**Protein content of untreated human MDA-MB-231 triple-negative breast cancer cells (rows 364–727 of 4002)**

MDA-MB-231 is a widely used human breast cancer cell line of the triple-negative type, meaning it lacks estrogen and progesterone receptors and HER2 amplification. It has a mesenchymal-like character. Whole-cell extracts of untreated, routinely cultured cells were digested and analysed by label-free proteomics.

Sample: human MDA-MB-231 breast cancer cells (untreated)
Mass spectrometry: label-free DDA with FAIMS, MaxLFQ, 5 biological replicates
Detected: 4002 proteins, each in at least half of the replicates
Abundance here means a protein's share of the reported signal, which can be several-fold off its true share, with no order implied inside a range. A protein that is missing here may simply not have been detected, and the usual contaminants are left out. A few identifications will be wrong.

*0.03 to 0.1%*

| gene | accession | protein name |
| --- | --- | --- |
| ACAT2 | Q9BWD1 | Acetyl-CoA acetyltransferase, cytosolic |
| ACTR1A | P61163 | Alpha-centractin |
| ACTR2 | P61160 | Actin-related protein 2 |
| AKR1B1 | P15121 | Aldo-keto reductase family 1 member B1 |
| ALDOC | P09972 | Fructose-bisphosphate aldolase C |
| APEX1 | P27695 | DNA repair nuclease/redox regulator APEX1 |
| ARCN1 | P48444 | Coatomer subunit delta |
| ARPC2 | O15144 | Actin-related protein 2/3 complex subunit 2 |
| ARPC4 | P59998 | Actin-related protein 2/3 complex subunit 4 |
| ARPC5 | O15511 | Actin-related protein 2/3 complex subunit 5 |
| ATL3 | Q6DD88 | Atlastin-3 |
| ATP1A1 | P05023 | Sodium/potassium-transporting ATPase subunit alpha-1 |
| BCCIP | Q9P287 | BRCA2 and CDKN1A-interacting protein |
| BSG | P35613 | Basigin |
| BTF3 | P20290 | Transcription factor BTF3 |
| C1QBP | Q07021 | Complement component 1 Q subcomponent-binding protein, mitochondrial |
| CALU | O43852 | Calumenin |
| CAND1 | Q86VP6 | Cullin-associated NEDD8-dissociated protein 1 |
| CAPG | P40121 | Macrophage-capping protein |
| CAPRIN1 | Q14444 | Caprin-1 |
| CBX3 | Q13185 | Chromobox protein homolog 3 |
| CD59 | P13987 | CD59 glycoprotein |
| CKAP4 | Q07065 | Cytoskeleton-associated protein 4 |
| CKB | P12277 | Creatine kinase B-type |
| CNN2 | Q99439 | Calponin-2 |
| COPB1 | P53618 | Coatomer subunit beta |
| COX4I1 | P13073 | Cytochrome c oxidase subunit 4 isoform 1, mitochondrial |
| CPSF7 | Q8N684 | Cleavage and polyadenylation specificity factor subunit 7 |
| CS | O75390 | Citrate synthase, mitochondrial |
| CSRP1 | P21291 | Cysteine and glycine-rich protein 1 |
| DARS1 | P14868 | Aspartate--tRNA ligase, cytoplasmic |
| DDT/DDTL | P30046 | D-dopachrome decarboxylase |
| DDX1 | Q92499 | ATP-dependent RNA helicase DDX1 |
| DHX15 | O43143 | ATP-dependent RNA helicase DHX15 |
| DHX9 | Q08211 | ATP-dependent RNA helicase A |
| EDF1 | O60869 | Endothelial differentiation-related factor 1 |
| EFHD2 | Q96C19 | EF-hand domain-containing protein D2 |
| EIF2S3/EIF2S3B | P41091 | Eukaryotic translation initiation factor 2 subunit 3 |
| EIF3A | Q14152 | Eukaryotic translation initiation factor 3 subunit A |
| EIF3B | P55884 | Eukaryotic translation initiation factor 3 subunit B |
| EIF3C/EIF3CL | Q99613 | Eukaryotic translation initiation factor 3 subunit C |
| EIF3D | O15371 | Eukaryotic translation initiation factor 3 subunit D |
| EIF3H | O15372 | Eukaryotic translation initiation factor 3 subunit H |
| EIF3I | Q13347 | Eukaryotic translation initiation factor 3 subunit I |
| ELAVL1 | Q15717 | ELAV-like protein 1 |
| ENOPH1 | Q9UHY7 | Enolase-phosphatase E1 |
| EPRS1 | P07814 | Bifunctional glutamate/proline--tRNA ligase |
| ESYT1 | Q9BSJ8 | Extended synaptotagmin-1 |
| FABP5 | Q01469 | Fatty acid-binding protein 5 |
| FBL | P22087 | rRNA 2'-O-methyltransferase fibrillarin |
| FDPS | P14324 | Farnesyl pyrophosphate synthase |
| FKBP1A | P62942 | Peptidyl-prolyl cis-trans isomerase FKBP1A |
| FLNC | Q14315 | Filamin-C |
| G3BP1 | Q13283 | Ras GTPase-activating protein-binding protein 1 |
| GARS1 | P41250 | Glycine--tRNA ligase |
| GMFB | P60983 | Glia maturation factor beta |
| GNAI2 | P04899 | Guanine nucleotide-binding protein G(i) subunit alpha-2 |
| GNB2 | P62879 | Guanine nucleotide-binding protein G(I)/G(S)/G(T) subunit beta-2 |
| GOT1 | P17174 | Aspartate aminotransferase, cytoplasmic |
| GRHPR | Q9UBQ7 | Glyoxylate reductase/hydroxypyruvate reductase |
| H1-0 | P07305 | Histone H1.0 |
| H1-2 | P16403 | Histone H1.2 |
| HNRNPH3 | P31942 | Heterogeneous nuclear ribonucleoprotein H3 |
| HNRNPR | O43390 | Heterogeneous nuclear ribonucleoprotein R |
| HNRNPUL1 | Q9BUJ2 | Heterogeneous nuclear ribonucleoprotein U-like protein 1 |
| HSPA4 | P34932 | Heat shock 70 kDa protein 4 |
| HSPH1 | Q92598 | Heat shock protein 105 kDa |
| HYOU1 | Q9Y4L1 | Hypoxia up-regulated protein 1 |
| IARS1 | P41252 | Isoleucine--tRNA ligase, cytoplasmic |
| ITGA3 | P26006 | Integrin alpha-3 |
| KHDRBS1 | Q07666 | KH domain-containing, RNA-binding, signal transduction-associated protein 1 |
| LAMP2 | P13473 | Lysosome-associated membrane glycoprotein 2 |
| LGALS3 | P17931 | Galectin-3 |
| LMNB1 | P20700 | Lamin-B1 |
| LRPPRC | P42704 | Leucine-rich PPR motif-containing protein, mitochondrial |
| MACROH2A1 | O75367 | Core histone macro-H2A.1 |
| MATR3 | P43243 | Matrin-3 |
| MRTO4 | Q9UKD2 | mRNA turnover protein 4 homolog |
| MT-CO2 | P00403 | Cytochrome c oxidase subunit 2 |
| MTHFD1 | P11586 | C-1-tetrahydrofolate synthase, cytoplasmic |
| MYOF | Q9NZM1 | Myoferlin |
| NANS | Q9NR45 | N-acetylneuraminate-9-phosphate synthase |
| NAP1L4 | Q99733 | Nucleosome assembly protein 1-like 4 |
| NEDD8 | F8VSA6 | NEDD8 ubiquitin like modifier |
| NONO | Q15233 | Non-POU domain-containing octamer-binding protein |
| NUCKS1 | Q9H1E3 | Nuclear ubiquitous casein and cyclin-dependent kinase substrate 1 |
| OAT | P04181 | Ornithine aminotransferase, mitochondrial |
| PABPC4 | Q13310 | Polyadenylate-binding protein 4 |
| PABPN1 | Q86U42 | Polyadenylate-binding protein 2 |
| PARP1 | P09874 | Poly [ADP-ribose] polymerase 1 |
| PC | P11498 | Pyruvate carboxylase, mitochondrial |
| PDCD6IP | Q8WUM4 | Programmed cell death 6-interacting protein |
| PDIA4 | P13667 | Protein disulfide-isomerase A4 |
| PDIA6 | Q15084 | Protein disulfide-isomerase A6 |
| PEDS1-UBE2V1 | I3L0A0 | HCG2044781 |
| PGM1 | P36871 | Phosphoglucomutase-1 |
| PHF5A | Q7RTV0 | PHD finger-like domain-containing protein 5A |
| PNP | P00491 | Purine nucleoside phosphorylase |
| PPP1CA | P62136 | Serine/threonine-protein phosphatase PP1-alpha catalytic subunit |
| PRDX5 | P30044 | Peroxiredoxin-5, mitochondrial |
| PREP | P48147 | Prolyl endopeptidase |
| PSMA3 | P25788 | Proteasome subunit alpha type-3 |
| PSMA7 | O14818 | Proteasome subunit alpha type-7 |
| PSMB4 | P28070 | Proteasome subunit beta type-4 |
| PSMB6 | P28072 | Proteasome subunit beta type-6 |
| PSMC1 | P62191 | 26S proteasome regulatory subunit 4 |
| PSMC3 | P17980 | 26S proteasome regulatory subunit 6A |
| PSMC5 | P62195 | 26S proteasome regulatory subunit 8 |
| PSMD11 | O00231 | 26S proteasome non-ATPase regulatory subunit 11 |
| PSMD4 | P55036 | 26S proteasome non-ATPase regulatory subunit 4 |
| PSME1 | Q06323 | Proteasome activator complex subunit 1 |
| PTMS | P20962 | Parathymosin |
| RAB14 | P61106 | Ras-related protein Rab-14 |
| RAB5C | P51148 | Ras-related protein Rab-5C |
| RAP1B/RAP1BL | P61224 | Ras-related protein Rap-1b |
| RARS1 | P54136 | Arginine--tRNA ligase, cytoplasmic |
| RPL13A | P40429 | Large ribosomal subunit protein uL13 |
| RPL18A | Q02543 | Large ribosomal subunit protein eL20 |
| RPL28 | P46779 | Large ribosomal subunit protein eL28 |
| RPL35A | P18077 | Large ribosomal subunit protein eL33 |
| RPL36 | Q9Y3U8 | Large ribosomal subunit protein eL36 |
| RPN2 | P04844 | Dolichyl-diphosphooligosaccharide--protein glycosyltransferase subunit 2 |
| RPS15 | P62841 | Small ribosomal subunit protein uS19 |
| RPS21 | P63220 | Small ribosomal subunit protein eS21 |
| RPS23 | P62266 | Small ribosomal subunit protein uS12 |
| RPS27 | P42677 | Small ribosomal subunit protein eS27 |
| RPS28 | P62857 | Small ribosomal subunit protein eS28 |
| RTN4 | Q9NQC3 | Reticulon-4 |
| RUVBL1 | Q9Y265 | RuvB-like 1 |
| S100A11 | P31949 | Protein S100-A11 |
| SAR1A | Q9NR31 | Small COPII coat GTPase SAR1A |
| SARS1 | P49591 | Serine--tRNA ligase, cytoplasmic |
| SEC61A1/SEC61A2 | P61619 | Protein transport protein Sec61 subunit alpha isoform 1 |
| SEPTIN2 | Q15019 | Septin-2 |
| SEPTIN7 | Q16181 | Septin-7 |
| SERPINB1 | P30740 | Leukocyte elastase inhibitor |
| SERPINB6 | P35237 | Serpin B6 |
| SF3B2 | Q13435 | Splicing factor 3B subunit 2 |
| SHMT2 | P34897 | Serine hydroxymethyltransferase, mitochondrial |
| SLC3A2 | P08195 | Amino acid transporter heavy chain SLC3A2 |
| SMS | P52788 | Spermine synthase |
| SNRPD3 | P62318 | Small nuclear ribonucleoprotein Sm D3 |
| SNX2 | O60749 | Sorting nexin-2 |
| SPTBN1 | Q01082 | Spectrin beta chain, non-erythrocytic 1 |
| SRSF1 | Q07955 | Serine/arginine-rich splicing factor 1 |
| SSR4 | P51571 | Translocon-associated protein subunit delta |
| STIP1 | P31948 | Stress-induced-phosphoprotein 1 |
| TAF15 | Q92804 | TATA-binding protein-associated factor 2N |
| TALDO1 | P37837 | Transaldolase |
| TMA7 | Q9Y2S6 | Translation machinery-associated protein 7 |
| TMCO1 | Q9UM00 | Calcium load-activated calcium channel |
| TRA2B | P62995 | Transformer-2 protein homolog beta |
| TUBB8 | Q3ZCM7 | Tubulin beta-8 chain |
| TUFM | P49411 | Elongation factor Tu, mitochondrial |
| TXNDC17 | Q9BRA2 | Thioredoxin domain-containing protein 17 |
| UBE2D3 | P61077 | Ubiquitin-conjugating enzyme E2 D3 |
| USP5 | P45974 | Ubiquitin carboxyl-terminal hydrolase 5 |
| XPO1 | O14980 | Exportin-1 |
| YWHAG | P61981 | 14-3-3 protein gamma |
| YWHAH | Q04917 | 14-3-3 protein eta |

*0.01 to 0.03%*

| gene | protein id | protein |
| --- | --- | --- |
| A0A1W2PNV4 | A0A1W2PNV4 | Actin-related protein 2/3 complex subunit 1A |
| ABCE1 | P61221 | ATP-binding cassette sub-family E member 1 |
| ABRACL | Q9P1F3 | Costars family protein ABRACL |
| ACAT1 | P24752 | Acetyl-CoA acetyltransferase, mitochondrial |
| ACO1 | P21399 | Cytoplasmic aconitate hydratase |
| ACOT7 | O00154 | Cytosolic acyl coenzyme A thioester hydrolase |
| ACSL4 | O60488 | Long-chain-fatty-acid--CoA ligase 4 |
| ADSL | P30566 | Adenylosuccinate lyase |
| AIMP1 | Q12904 | Aminoacyl tRNA synthase complex-interacting multifunctional protein 1 |
| AIMP2 | Q13155 | Aminoacyl tRNA synthase complex-interacting multifunctional protein 2 |
| AK1 | P00568 | Adenylate kinase isoenzyme 1 |
| ANXA11 | P50995 | Annexin A11 |
| AP2M1 | Q96CW1 | AP-2 complex subunit mu |
| APRT | P07741 | Adenine phosphoribosyltransferase |
| ARF6 | P62330 | ADP-ribosylation factor 6 |
| ARPC1B | O15143 | Actin-related protein 2/3 complex subunit 1B |
| ARPC3 | O15145 | Actin-related protein 2/3 complex subunit 3 |
| ATP1B1 | P05026 | Sodium/potassium-transporting ATPase subunit beta-1 |
| ATP2A2 | P16615 | Sarcoplasmic/endoplasmic reticulum calcium ATPase 2 |
| ATP5PO | P48047 | ATP synthase peripheral stalk subunit OSCP, mitochondrial |
| BRIX1 | Q8TDN6 | Ribosome biogenesis protein BRX1 homolog |
| BTF3L4 | Q96K17 | Transcription factor BTF3 homolog 4 |
| CALM3/CALM2/CALM1 | P0DP25 | Calmodulin-3 |
| CAPZA2 | P47755 | F-actin-capping protein subunit alpha-2 |
| CARHSP1 | Q9Y2V2 | Calcium-regulated heat-stable protein 1 |
| CAST | A0A6Q8PH20 | Calpastatin |
| CAVIN3 | Q969G5 | Caveolae-associated protein 3 |
| CBR1 | P16152 | Carbonyl reductase [NADPH] 1 |
| CD151 | P48509 | CD151 antigen |
| CD55 | P08174 | Complement decay-accelerating factor |
| CDK2 | P24941 | Cyclin-dependent kinase 2 |
| CERS2 | Q96G23 | Ceramide synthase 2 |
| CIRBP | Q14011 | Cold-inducible RNA-binding protein |
| CMPK1 | P30085 | UMP-CMP kinase |
| CNBP | P62633 | CCHC-type zinc finger nucleic acid binding protein |
| COPA | P53621 | Coatomer subunit alpha |
| COPG1 | Q9Y678 | Coatomer subunit gamma-1 |
| COPS3 | Q9UNS2 | COP9 signalosome complex subunit 3 |
| CORO1B | Q9BR76 | Coronin-1B |
| CPNE3 | O75131 | Copine-3 |
| CPOX | P36551 | Oxygen-dependent coproporphyrinogen-III oxidase, mitochondrial |
| CSNK2A1/CSNK2A3 | P68400 | Casein kinase II subunit alpha |
| CTTN | Q14247 | Src substrate cortactin |
| CYC1 | P08574 | Cytochrome c1, heme protein, mitochondrial |
| DAZAP1 | Q96EP5 | DAZ-associated protein 1 |
| DDOST | P39656 | Dolichyl-diphosphooligosaccharide--protein glycosyltransferase 48 kDa subunit |
| DDX21 | Q9NR30 | Nucleolar RNA helicase 2 |
| DDX3X | O00571 | ATP-dependent RNA helicase DDX3X |
| DDX6 | P26196 | Probable ATP-dependent RNA helicase DDX6 |
| DNAJA1 | P31689 | DnaJ homolog subfamily A member 1 |
| DNAJC9 | Q8WXX5 | DnaJ homolog subfamily C member 9 |
| DNM2 | P50570 | Dynamin-2 |
| DYNLRB1 | Q9NP97 | Dynein light chain roadblock-type 1 |
| ECH1 | Q13011 | Delta(3,5)-Delta(2,4)-dienoyl-CoA isomerase, mitochondrial |
| ECHS1 | P30084 | Enoyl-CoA hydratase, mitochondrial |
| EEF1A2 | Q05639 | Elongation factor 1-alpha 2 |
| EHD2 | Q9NZN4 | EH domain-containing protein 2 |
| EIF1AX/EIF1AY | P47813 | Eukaryotic translation initiation factor 1A, X-chromosomal |
| EIF2S1 | P05198 | Eukaryotic translation initiation factor 2 subunit 1 |
| EIF3E | P60228 | Eukaryotic translation initiation factor 3 subunit E |
| EIF3F | O00303 | Eukaryotic translation initiation factor 3 subunit F |
| EIF3K | Q9UBQ5 | Eukaryotic translation initiation factor 3 subunit K |
| EIF3L | Q9Y262 | Eukaryotic translation initiation factor 3 subunit L |
| EIF4A3 | P38919 | Eukaryotic initiation factor 4A-III |
| EIF4B | P23588 | Eukaryotic translation initiation factor 4B |
| EIF4G1 | Q04637 | Eukaryotic translation initiation factor 4 gamma 1 |
| EIF5 | P55010 | Eukaryotic translation initiation factor 5 |
| EPHA2 | P29317 | Ephrin type-A receptor 2 |
| EPS8L2 | Q9H6S3 | Epidermal growth factor receptor kinase substrate 8-like protein 2 |
| ERH | P84090 | Enhancer of rudimentary homolog |
| ESD | P10768 | S-formylglutathione hydrolase |
| FAM114A1 | Q8IWE2 | Protein NOXP20 |
| FAM50A | Q14320 | Protein FAM50A |
| FEN1 | P39748 | Flap endonuclease 1 |
| FKBP3 | Q00688 | Peptidyl-prolyl cis-trans isomerase FKBP3 |
| FKBP4 | Q02790 | Peptidyl-prolyl cis-trans isomerase FKBP4 |
| G3BP2 | Q9UN86 | Ras GTPase-activating protein-binding protein 2 |
| GALE | Q14376 | UDP-glucose 4-epimerase |
| GART | P22102 | Trifunctional purine biosynthetic protein adenosine-3 |
| GBE1 | Q04446 | 1,4-alpha-glucan-branching enzyme |
| GLRX3 | O76003 | Glutaredoxin-3 |
| GNB1 | P62873 | Guanine nucleotide-binding protein G(I)/G(S)/G(T) subunit beta-1 |
| GRSF1 | Q12849 | G-rich sequence factor 1 |
| GSN | P06396 | Gelsolin |
| GSPT1 | P15170 | Eukaryotic peptide chain release factor GTP-binding subunit ERF3A |
| HADH | Q16836 | Hydroxyacyl-coenzyme A dehydrogenase, mitochondrial |
| HDLBP | Q00341 | Vigilin |
| HMGN2 | P05204 | Non-histone chromosomal protein HMG-17 |
| HNRNPDL | O14979 | Heterogeneous nuclear ribonucleoprotein D-like |
| HNRNPUL2 | Q1KMD3 | Heterogeneous nuclear ribonucleoprotein U-like protein 2 |
| HP1BP3 | Q5SSJ5 | Heterochromatin protein 1-binding protein 3 |
| HPRT1 | P00492 | Hypoxanthine-guanine phosphoribosyltransferase |
| HSD17B12 | Q53GQ0 | Very-long-chain 3-oxoacyl-CoA reductase |
| IMMT | Q16891 | MICOS complex subunit MIC60 |
| IPO7 | O95373 | Importin-7 |
| ITGA2 | P17301 | Integrin alpha-2 |
| KHSRP | Q92945 | Far upstream element-binding protein 2 |
| KIF5B | P33176 | Kinesin-1 heavy chain |
| LAP3 | P28838 | Cytosol aminopeptidase |
| LMNB2 | Q03252 | Lamin-B2 |
| LSM4 | Q9Y4Z0 | U6 snRNA-associated Sm-like protein LSm4 |
| LSM8 | O95777 | U6 snRNA-associated Sm-like protein LSm8 |
| LTA4H | P09960 | Leukotriene A-4 hydrolase |
| MAGOH | P61326 | Protein mago nashi homolog |
| MAP2K2 | P36507 | Dual specificity mitogen-activated protein kinase kinase 2 |
| MARCKS | P29966 | Myristoylated alanine-rich C-kinase substrate |
| MARS1 | P56192 | Methionine--tRNA ligase, cytoplasmic |
| MAT2A | P31153 | S-adenosylmethionine synthase isoform type-2 |
| MT2A/MT1G | P02795 | Metallothionein-2 |
| MVP | Q14764 | Major vault protein |
| MYL9 | P24844 | Myosin regulatory light polypeptide 9 |
| MYO1C | O00159 | Unconventional myosin-Ic |
| NASP | P49321 | Nuclear autoantigenic sperm protein |
| NCEH1 | Q6PIU2 | Neutral cholesterol ester hydrolase 1 |
| NPEPPS | P55786 | Puromycin-sensitive aminopeptidase |
| NRAS | P01111 | GTPase NRas |
| NUDT21 | O43809 | Cleavage and polyadenylation specificity factor subunit 5 |
| NUTF2 | P61970 | Nuclear transport factor 2 |
| OLA1 | Q9NTK5 | Obg-like ATPase 1 |
| OTUB1 | Q96FW1 | Ubiquitin thioesterase OTUB1 |
| PAFAH1B3 | Q15102 | Platelet-activating factor acetylhydrolase IB subunit alpha1 |
| PAK2 | Q13177 | Serine/threonine-protein kinase PAK 2 |
| PCMT1 | P22061 | Protein-L-isoaspartate(D-aspartate) O-methyltransferase |
| PDLIM5 | Q96HC4 | PDZ and LIM domain protein 5 |
| PICALM | Q13492 | Phosphatidylinositol-binding clathrin assembly protein |
| PPP2R2A | P63151 | Serine/threonine-protein phosphatase 2A 55 kDa regulatory subunit B alpha isoform |
| PRKAR1A | P10644 | cAMP-dependent protein kinase type I-alpha regulatory subunit |
| PRMT1 | Q99873 | Protein arginine N-methyltransferase 1 |
| PRMT5 | O14744 | Protein arginine N-methyltransferase 5 |
| PRPF19 | Q9UMS4 | Pre-mRNA-processing factor 19 |
| PRPS1 | P60891 | Ribose-phosphate pyrophosphokinase 1 |
| PSMB1 | P20618 | Proteasome subunit beta type-1 |
| PSMB5 | P28074 | Proteasome subunit beta type-5 |
| PSMB7 | Q99436 | Proteasome subunit beta type-7 |
| PSMC2 | P35998 | 26S proteasome regulatory subunit 7 |
| PSMD3 | O43242 | 26S proteasome non-ATPase regulatory subunit 3 |
| PSME2 | Q9UL46 | Proteasome activator complex subunit 2 |
| PSPC1 | Q8WXF1 | Paraspeckle component 1 |
| PTRH2 | Q9Y3E5 | Peptidyl-tRNA hydrolase 2, mitochondrial |
| RAB10 | P61026 | Ras-related protein Rab-10 |
| RAB1A | P62820 | Ras-related protein Rab-1A |
| RAB7A | P51149 | Ras-related protein Rab-7a |
| RAD23B | P54727 | UV excision repair protein RAD23 homolog B |
| RBBP4 | Q09028 | Histone-binding protein RBBP4 |
| RBBP7 | Q16576 | Histone-binding protein RBBP7 |
| RPA2 | P15927 | Replication protein A 32 kDa subunit |
| RPA3 | P35244 | Replication protein A 14 kDa subunit |
| RPL37A | P61513 | Large ribosomal subunit protein eL43 |
| RPLP2 | P05387 | Large ribosomal subunit protein P2 |
| RPS29 | P62273 | Small ribosomal subunit protein uS14 |
| RRBP1 | Q9P2E9 | Ribosome-binding protein 1 |
| RRM1 | P23921 | Ribonucleoside-diphosphate reductase large subunit |
| RTCB | Q9Y3I0 | RNA-splicing ligase RtcB homolog |
| RTN3 | O95197 | Reticulon-3 |
| SAFB2 | Q14151 | Scaffold attachment factor B2 |
| SARNP | P82979 | SAP domain-containing ribonucleoprotein |
| SBDS | Q9Y3A5 | Ribosome maturation protein SBDS |
| SCP2 | P22307 | Sterol carrier protein 2 |
| SF3A3 | Q12874 | Splicing factor 3A subunit 3 |
| SF3B1 | O75533 | Splicing factor 3B subunit 1 |
| SLC16A3 | O15427 | Monocarboxylate transporter 4 |
| SMC2 | O95347 | Structural maintenance of chromosomes protein 2 |
| SNRNP200 | O75643 | U5 small nuclear ribonucleoprotein 200 kDa helicase |
| SNRNP70 | P08621 | U1 small nuclear ribonucleoprotein 70 kDa |
| SNRPA | P09012 | U1 small nuclear ribonucleoprotein A |
| SNRPD2 | P62316 | Small nuclear ribonucleoprotein Sm D2 |
| SNRPG/SNRPGP15 | P62308 | Small nuclear ribonucleoprotein G |
| SOAT1 | P35610 | Sterol O-acyltransferase 1 |
| SPANXB1 | Q9NS25 | Sperm protein associated with the nucleus on the X chromosome B1 |
| SPANXC/SPANXD | Q9NY87 | Sperm protein associated with the nucleus on the X chromosome C |
| SQSTM1 | Q13501 | Sequestosome-1 |
| SRP14 | P37108 | Signal recognition particle 14 kDa protein |
| SRP72 | O76094 | Signal recognition particle subunit SRP72 |
| SRPK1 | Q96SB4 | SRSF protein kinase 1 |
| SRSF2 | Q01130 | Serine/arginine-rich splicing factor 2 |
| SSB | P05455 | Lupus La protein |
| SSBP1 | Q04837 | Single-stranded DNA-binding protein, mitochondrial |
| SSR1 | P43307 | Translocon-associated protein subunit alpha |
| SSRP1 | Q08945 | FACT complex subunit SSRP1 |
| STRAP | Q9Y3F4 | Serine-threonine kinase receptor-associated protein |
| SYNE1 | Q8NF91 | Nesprin-1 |
| TECR | Q9NZ01 | Very-long-chain enoyl-CoA reductase |
| TES | Q9UGI8 | Testin |
| TFG | Q92734 | Protein TFG |
| TMED10 | P49755 | Transmembrane emp24 domain-containing protein 10 |
| TMEM33 | P57088 | Transmembrane protein 33 |
| TMEM43 | Q9BTV4 | Transmembrane protein 43 |
| TMOD3 | Q9NYL9 | Tropomodulin-3 |
| TMX1 | Q9H3N1 | Thioredoxin-related transmembrane protein 1 |
| TPR | P12270 | Nucleoprotein TPR |
| TRIM28 | Q13263 | Transcription intermediary factor 1-beta |
| TUBB3 | Q13509 | Tubulin beta-3 chain |
| TUBB6 | Q9BUF5 | Tubulin beta-6 chain |
| U2AF1 | Q01081 | Splicing factor U2AF 35 kDa subunit |
| UBAP2L | Q14157 | Ubiquitin-associated protein 2-like |
| UBE2I | P63279 | SUMO-conjugating enzyme UBC9 |
| UBE2K | P61086 | Ubiquitin-conjugating enzyme E2 K |
| UBE2L3/UBE2L5 | P68036 | Ubiquitin-conjugating enzyme E2 L3 |
| UBE2M | P61081 | NEDD8-conjugating enzyme Ubc12 |
| UQCRC1 | P31930 | Cytochrome b-c1 complex subunit 1, mitochondrial |
| UQCRC2 | P22695 | Cytochrome b-c1 complex subunit 2, mitochondrial |
| VAPA | Q9P0L0 | Vesicle-associated membrane protein-associated protein A |
| VARS1 | P26640 | Valine--tRNA ligase |
| YARS1 | P54577 | Tyrosine--tRNA ligase, cytoplasmic |